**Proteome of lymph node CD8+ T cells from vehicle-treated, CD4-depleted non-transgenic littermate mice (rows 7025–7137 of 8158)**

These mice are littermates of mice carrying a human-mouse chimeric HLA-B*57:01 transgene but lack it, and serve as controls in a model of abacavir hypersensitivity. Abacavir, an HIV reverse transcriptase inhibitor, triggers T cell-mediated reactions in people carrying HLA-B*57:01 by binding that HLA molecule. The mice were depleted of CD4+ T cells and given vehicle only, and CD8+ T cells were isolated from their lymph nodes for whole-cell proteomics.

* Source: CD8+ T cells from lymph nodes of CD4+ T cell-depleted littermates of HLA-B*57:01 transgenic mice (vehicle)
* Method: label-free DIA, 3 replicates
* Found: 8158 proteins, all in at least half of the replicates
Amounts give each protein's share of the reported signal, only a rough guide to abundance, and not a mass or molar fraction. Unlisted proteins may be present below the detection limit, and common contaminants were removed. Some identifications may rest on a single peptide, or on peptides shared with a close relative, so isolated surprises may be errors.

{"rank": 7025, "gene": "Iqce", "protein_name": "IQ domain-containing protein E", "share (ppm)": 1.6, "seen_in": "3/3"}
{"rank": 7026, "gene": "Atf6b", "protein_name": "Cyclic AMP-dependent transcription factor ATF-6 beta", "share (ppm)": 1.6, "seen_in": "3/3"}
{"rank": 7027, "gene": "Alg6", "protein_name": "Dolichyl pyrophosphate Man9GlcNAc2 alpha-1,3-glucosyltransferase", "share (ppm)": 1.6, "seen_in": "3/3"}
{"rank": 7028, "gene": "Arid5b", "protein_name": "AT-rich interactive domain-containing protein 5B", "share (ppm)": 1.6, "seen_in": "3/3"}
{"rank": 7029, "gene": "Nfkbid", "protein_name": "NF-kappa-B inhibitor delta", "share (ppm)": 1.6, "seen_in": "3/3"}
{"rank": 7030, "gene": "Chrne", "protein_name": "Acetylcholine receptor subunit epsilon", "share (ppm)": 1.6, "seen_in": "3/3"}
{"rank": 7031, "gene": "Sirt4", "protein_name": "NAD-dependent protein lipoamidase sirtuin-4, mitochondrial", "share (ppm)": 1.6, "seen_in": "2/3"}
{"rank": 7032, "gene": "Irs2", "protein_name": "Insulin receptor substrate 2", "share (ppm)": 1.6, "seen_in": "3/3"}
{"rank": 7033, "gene": "Lrrc28", "protein_name": "Leucine-rich repeat-containing protein 28", "share (ppm)": 1.6, "seen_in": "3/3"}
{"rank": 7034, "gene": "Igf1r", "protein_name": "Insulin-like growth factor 1 receptor", "share (ppm)": 1.6, "seen_in": "3/3"}
{"rank": 7035, "gene": "Cfap97", "protein_name": "Cilia- and flagella-associated protein 97", "share (ppm)": 1.6, "seen_in": "3/3"}
{"rank": 7036, "gene": "Pusl1", "protein_name": "tRNA pseudouridine synthase-like 1", "share (ppm)": 1.6, "seen_in": "3/3"}
{"rank": 7037, "gene": "Mindy2", "protein_name": "Ubiquitin carboxyl-terminal hydrolase MINDY-2", "share (ppm)": 1.6, "seen_in": "3/3"}
{"rank": 7038, "gene": "Prss23", "protein_name": "Serine protease 23", "share (ppm)": 1.6, "seen_in": "2/3"}
{"rank": 7039, "gene": "Usp42", "protein_name": "Ubiquitin carboxyl-terminal hydrolase 42", "share (ppm)": 1.6, "seen_in": "3/3"}
{"rank": 7040, "gene": "Trub2", "protein_name": "Pseudouridylate synthase TRUB2, mitochondrial", "share (ppm)": 1.6, "seen_in": "3/3"}
{"rank": 7041, "gene": "Trip10", "protein_name": "Cdc42-interacting protein 4", "share (ppm)": 1.6, "seen_in": "3/3"}
{"rank": 7042, "gene": "Csnk1g2", "protein_name": "Casein kinase I isoform gamma-2", "share (ppm)": 1.6, "seen_in": "3/3"}
{"rank": 7043, "gene": "Pigl", "protein_name": "N-acetylglucosaminyl-phosphatidylinositol de-N-acetylase", "share (ppm)": 1.6, "seen_in": "3/3"}
{"rank": 7044, "gene": "Adcy3", "protein_name": "Adenylate cyclase type 3", "share (ppm)": 1.6, "seen_in": "3/3"}
{"rank": 7045, "gene": "Castor1", "protein_name": "Cytosolic arginine sensor for mTORC1 subunit 1", "share (ppm)": 1.6, "seen_in": "3/3"}
{"rank": 7046, "gene": "Krt8", "protein_name": "Keratin, type II cytoskeletal 8", "share (ppm)": 1.6, "seen_in": "3/3"}
{"rank": 7047, "gene": "Mapre3", "protein_name": "Microtubule-associated protein RP/EB family member 3", "share (ppm)": 1.6, "seen_in": "3/3"}
{"rank": 7048, "gene": "Pop7", "protein_name": "Ribonuclease P protein subunit p20", "share (ppm)": 1.6, "seen_in": "3/3"}
{"rank": 7049, "gene": "Ocrl", "protein_name": "Inositol polyphosphate 5-phosphatase OCRL", "share (ppm)": 1.6, "seen_in": "3/3"}
{"rank": 7050, "gene": "Zc3h6", "protein_name": "Zinc finger CCCH domain-containing protein 6", "share (ppm)": 1.6, "seen_in": "3/3"}
{"rank": 7051, "gene": "Znf746", "protein_name": "Zinc finger protein 746", "share (ppm)": 1.6, "seen_in": "3/3"}
{"rank": 7052, "gene": "Rundc3b", "protein_name": "RUN domain-containing protein 3B", "share (ppm)": 1.6, "seen_in": "3/3"}
{"rank": 7053, "gene": "Daglb", "protein_name": "Diacylglycerol lipase-beta", "share (ppm)": 1.6, "seen_in": "3/3"}
{"rank": 7054, "gene": "H2ac21", "protein_name": "Histone H2A type 2-B", "share (ppm)": 1.6, "seen_in": "3/3"}
{"rank": 7055, "gene": "Sema4f", "protein_name": "Semaphorin-4F", "share (ppm)": 1.6, "seen_in": "3/3"}
{"rank": 7056, "gene": "Zbtb24", "protein_name": "Zinc finger and BTB domain-containing protein 24", "share (ppm)": 1.6, "seen_in": "3/3"}
{"rank": 7057, "gene": "Retreg1", "protein_name": "Reticulophagy regulator 1", "share (ppm)": 1.6, "seen_in": "3/3"}
{"rank": 7058, "gene": "U2af1l4", "protein_name": "Splicing factor U2AF 26 kDa subunit", "share (ppm)": 1.6, "seen_in": "3/3"}
{"rank": 7059, "gene": "Gpr180", "protein_name": "Integral membrane protein GPR180", "share (ppm)": 1.6, "seen_in": "3/3"}
{"rank": 7060, "gene": "Plekhj1", "protein_name": "Pleckstrin homology domain-containing family J member 1", "share (ppm)": 1.6, "seen_in": "3/3"}
{"rank": 7061, "gene": "Tgif2", "protein_name": "Homeobox protein TGIF2", "share (ppm)": 1.6, "seen_in": "3/3"}
{"rank": 7062, "gene": "Custos", "protein_name": "Protein CUSTOS", "share (ppm)": 1.6, "seen_in": "3/3"}
{"rank": 7063, "gene": "Slc12a4", "protein_name": "Solute carrier family 12 member 4", "share (ppm)": 1.6, "seen_in": "3/3"}
{"rank": 7064, "gene": "Acox1", "protein_name": "Peroxisomal acyl-coenzyme A oxidase 1", "share (ppm)": 1.6, "seen_in": "3/3"}
{"rank": 7065, "gene": "Cyp2d26", "protein_name": "Cytochrome P450 2D26", "share (ppm)": 1.6, "seen_in": "3/3"}
{"rank": 7066, "gene": "Ccdc34", "protein_name": "Coiled-coil domain-containing protein 34", "share (ppm)": 1.6, "seen_in": "3/3"}
{"rank": 7067, "gene": "Zhx3", "protein_name": "Zinc fingers and homeoboxes protein 3", "share (ppm)": 1.6, "seen_in": "3/3"}
{"rank": 7068, "gene": "Jade3", "protein_name": "Protein Jade-3", "share (ppm)": 1.6, "seen_in": "3/3"}
{"rank": 7069, "gene": "Ctnnd1", "protein_name": "Catenin delta-1", "share (ppm)": 1.6, "seen_in": "3/3"}
{"rank": 7070, "gene": "Dlgap5", "protein_name": "Disks large-associated protein 5", "share (ppm)": 1.6, "seen_in": "3/3"}
{"rank": 7071, "gene": "Zmym5", "protein_name": "Zinc finger MYM-type protein 5", "share (ppm)": 1.6, "seen_in": "3/3"}
{"rank": 7072, "gene": "Prpf40b", "protein_name": "Pre-mRNA-processing factor 40 homolog B", "share (ppm)": 1.6, "seen_in": "3/3"}
{"rank": 7073, "gene": "Tmem175", "protein_name": "Endosomal/lysosomal proton channel TMEM175", "share (ppm)": 1.6, "seen_in": "3/3"}
{"rank": 7074, "gene": "Ppp1r37", "protein_name": "Protein phosphatase 1 regulatory subunit 37", "share (ppm)": 1.6, "seen_in": "3/3"}
{"rank": 7075, "gene": "Tonsl", "protein_name": "Tonsoku-like protein", "share (ppm)": 1.6, "seen_in": "3/3"}
{"rank": 7076, "gene": "Tmub2", "protein_name": "Transmembrane and ubiquitin-like domain-containing protein 2", "share (ppm)": 1.6, "seen_in": "2/3"}
{"rank": 7077, "gene": "Dhrsx", "protein_name": "Polyprenol dehydrogenase", "share (ppm)": 1.6, "seen_in": "3/3"}
{"rank": 7078, "gene": "Slc10a7", "protein_name": "Sodium/bile acid cotransporter 7", "share (ppm)": 1.6, "seen_in": "3/3"}
{"rank": 7079, "gene": "Gna15", "protein_name": "Guanine nucleotide-binding protein subunit alpha-15", "share (ppm)": 1.6, "seen_in": "3/3"}
{"rank": 7080, "gene": "Fam117a", "protein_name": "Protein FAM117A", "share (ppm)": 1.6, "seen_in": "3/3"}
{"rank": 7081, "gene": "Amz2", "protein_name": "Archaemetzincin-2", "share (ppm)": 1.5, "seen_in": "3/3"}
{"rank": 7082, "gene": "Sufu", "protein_name": "Suppressor of fused homolog", "share (ppm)": 1.5, "seen_in": "3/3"}
{"rank": 7083, "gene": "Cdc34", "protein_name": "Ubiquitin-conjugating enzyme E2 R1", "share (ppm)": 1.5, "seen_in": "3/3"}
{"rank": 7084, "gene": "Ireb2", "protein_name": "Iron-responsive element-binding protein 2", "share (ppm)": 1.5, "seen_in": "3/3"}
{"rank": 7085, "gene": "Wdfy2", "protein_name": "WD repeat and FYVE domain-containing protein 2", "share (ppm)": 1.5, "seen_in": "3/3"}
{"rank": 7086, "gene": "Aoc3", "protein_name": "Amine oxidase [copper-containing] 3", "share (ppm)": 1.5, "seen_in": "3/3"}
{"rank": 7087, "gene": "Rab28", "protein_name": "Ras-related protein Rab-28", "share (ppm)": 1.5, "seen_in": "3/3"}
{"rank": 7088, "gene": "Sdcbp2", "protein_name": "Syntenin-2", "share (ppm)": 1.5, "seen_in": "3/3"}
{"rank": 7089, "gene": "Snx19", "protein_name": "Sorting nexin-19", "share (ppm)": 1.5, "seen_in": "3/3"}
{"rank": 7090, "gene": "Q3TEI4", "protein_name": "Uncharacterized protein C15orf39 homolog", "share (ppm)": 1.5, "seen_in": "3/3"}
{"rank": 7091, "gene": "Sepsecs", "protein_name": "O-phosphoseryl-tRNA(Sec) selenium transferase", "share (ppm)": 1.5, "seen_in": "3/3"}
{"rank": 7092, "gene": "Zbtb20", "protein_name": "Zinc finger and BTB domain-containing protein 20", "share (ppm)": 1.5, "seen_in": "3/3"}
{"rank": 7093, "gene": "Sqle", "protein_name": "Squalene monooxygenase", "share (ppm)": 1.5, "seen_in": "3/3"}
{"rank": 7094, "gene": "Ccdc82", "protein_name": "Coiled-coil domain-containing protein 82", "share (ppm)": 1.5, "seen_in": "3/3"}
{"rank": 7095, "gene": "Cdk5rap1", "protein_name": "Mitochondrial tRNA methylthiotransferase CDK5RAP1", "share (ppm)": 1.5, "seen_in": "3/3"}
{"rank": 7096, "gene": "Ptp4a3", "protein_name": "Protein tyrosine phosphatase type IVA 3", "share (ppm)": 1.5, "seen_in": "3/3"}
{"rank": 7097, "gene": "Hivep1", "protein_name": "Zinc finger protein 40", "share (ppm)": 1.5, "seen_in": "3/3"}
{"rank": 7098, "gene": "Usp37", "protein_name": "Ubiquitin carboxyl-terminal hydrolase 37", "share (ppm)": 1.5, "seen_in": "3/3"}
{"rank": 7099, "gene": "Znf146", "protein_name": "Zinc finger protein OZF", "share (ppm)": 1.5, "seen_in": "3/3"}
{"rank": 7100, "gene": "Rnf26", "protein_name": "E3 ubiquitin-protein ligase RNF26", "share (ppm)": 1.5, "seen_in": "3/3"}
{"rank": 7101, "gene": "Scn2b", "protein_name": "Sodium channel regulatory subunit beta-2", "share (ppm)": 1.5, "seen_in": "3/3"}
{"rank": 7102, "gene": "Lrrk1", "protein_name": "Leucine-rich repeat serine/threonine-protein kinase 1", "share (ppm)": 1.5, "seen_in": "3/3"}
{"rank": 7103, "gene": "Ubxn11", "protein_name": "UBX domain-containing protein 11", "share (ppm)": 1.5, "seen_in": "3/3"}
{"rank": 7104, "gene": "Nsd2", "protein_name": "Histone-lysine N-methyltransferase NSD2", "share (ppm)": 1.5, "seen_in": "3/3"}
{"rank": 7105, "gene": "Alox15", "protein_name": "Polyunsaturated fatty acid lipoxygenase ALOX15", "share (ppm)": 1.5, "seen_in": "3/3"}
{"rank": 7106, "gene": "Iqcb1", "protein_name": "IQ calmodulin-binding motif-containing protein 1", "share (ppm)": 1.5, "seen_in": "3/3"}
{"rank": 7107, "gene": "Cpap", "protein_name": "Centrosomal P4.1-associated protein", "share (ppm)": 1.5, "seen_in": "3/3"}
{"rank": 7108, "gene": "Ndufv3", "protein_name": "NADH dehydrogenase [ubiquinone] flavoprotein 3, mitochondrial", "share (ppm)": 1.5, "seen_in": "3/3"}
{"rank": 7109, "gene": "Gskip", "protein_name": "GSK3B-interacting protein", "share (ppm)": 1.5, "seen_in": "3/3"}
{"rank": 7110, "gene": "Nudt7", "protein_name": "Peroxisomal coenzyme A diphosphatase NUDT7", "share (ppm)": 1.5, "seen_in": "3/3"}
{"rank": 7111, "gene": "Sparc", "protein_name": "SPARC", "share (ppm)": 1.5, "seen_in": "3/3"}
{"rank": 7112, "gene": "Gpr65", "protein_name": "G-protein coupled receptor 65", "share (ppm)": 1.5, "seen_in": "3/3"}
{"rank": 7113, "gene": "Tlk1", "protein_name": "Serine/threonine-protein kinase tousled-like 1", "share (ppm)": 1.5, "seen_in": "3/3"}
{"rank": 7114, "gene": "Tbc1d4", "protein_name": "TBC1 domain family member 4", "share (ppm)": 1.5, "seen_in": "3/3"}
{"rank": 7115, "gene": "Chka", "protein_name": "Choline kinase alpha", "share (ppm)": 1.5, "seen_in": "3/3"}
{"rank": 7116, "gene": "Klrd1", "protein_name": "Natural killer cells antigen CD94", "share (ppm)": 1.5, "seen_in": "3/3"}
{"rank": 7117, "gene": "Arid3a", "protein_name": "AT-rich interactive domain-containing protein 3A", "share (ppm)": 1.5, "seen_in": "3/3"}
{"rank": 7118, "gene": "Nostrin", "protein_name": "Nostrin", "share (ppm)": 1.5, "seen_in": "3/3"}
{"rank": 7119, "gene": "Dhdh", "protein_name": "Trans-1,2-dihydrobenzene-1,2-diol dehydrogenase", "share (ppm)": 1.5, "seen_in": "3/3"}
{"rank": 7120, "gene": "Pdf", "protein_name": "Peptide deformylase, mitochondrial", "share (ppm)": 1.5, "seen_in": "3/3"}
{"rank": 7121, "gene": "Tnfrsf4", "protein_name": "Tumor necrosis factor receptor superfamily member 4", "share (ppm)": 1.5, "seen_in": "3/3"}
{"rank": 7122, "gene": "Atp11a", "protein_name": "Phospholipid-transporting ATPase IH", "share (ppm)": 1.5, "seen_in": "3/3"}
{"rank": 7123, "gene": "Trerf1", "protein_name": "Transcriptional-regulating factor 1", "share (ppm)": 1.5, "seen_in": "3/3"}
{"rank": 7124, "gene": "Cenps", "protein_name": "Centromere protein S", "share (ppm)": 1.5, "seen_in": "2/3"}
{"rank": 7125, "gene": "Tnfrsf14", "protein_name": "Tumor necrosis factor receptor superfamily member 14", "share (ppm)": 1.5, "seen_in": "3/3"}
{"rank": 7126, "gene": "Natd1", "protein_name": "Protein NATD1", "share (ppm)": 1.5, "seen_in": "3/3"}
{"rank": 7127, "gene": "Fnip1", "protein_name": "Folliculin-interacting protein 1", "share (ppm)": 1.5, "seen_in": "3/3"}
{"rank": 7128, "gene": "St8sia4", "protein_name": "CMP-N-acetylneuraminate-poly-alpha-2,8-sialyltransferase", "share (ppm)": 1.5, "seen_in": "3/3"}
{"rank": 7129, "gene": "Haghl", "protein_name": "Hydroxyacylglutathione hydrolase-like protein", "share (ppm)": 1.5, "seen_in": "3/3"}
{"rank": 7130, "gene": "Lrig2", "protein_name": "Leucine-rich repeats and immunoglobulin-like domains protein 2", "share (ppm)": 1.5, "seen_in": "2/3"}
{"rank": 7131, "gene": "Zkscan1", "protein_name": "Zinc finger protein with KRAB and SCAN domains 1", "share (ppm)": 1.5, "seen_in": "3/3"}
{"rank": 7132, "gene": "Ryr1", "protein_name": "Ryanodine receptor 1", "share (ppm)": 1.5, "seen_in": "3/3"}
{"rank": 7133, "gene": "Glrx5", "protein_name": "Glutaredoxin-related protein 5, mitochondrial", "share (ppm)": 1.5, "seen_in": "3/3"}
{"rank": 7134, "gene": "Polh", "protein_name": "DNA polymerase eta", "share (ppm)": 1.5, "seen_in": "3/3"}
{"rank": 7135, "gene": "Tnks", "protein_name": "Poly [ADP-ribose] polymerase tankyrase-1", "share (ppm)": 1.5, "seen_in": "2/3"}
{"rank": 7136, "gene": "L1cam", "protein_name": "Neural cell adhesion molecule L1", "share (ppm)": 1.5, "seen_in": "3/3"}
{"rank": 7137, "gene": "Slc27a6", "protein_name": "Long-chain fatty acid transport protein 6", "share (ppm)": 1.5, "seen_in": "3/3"}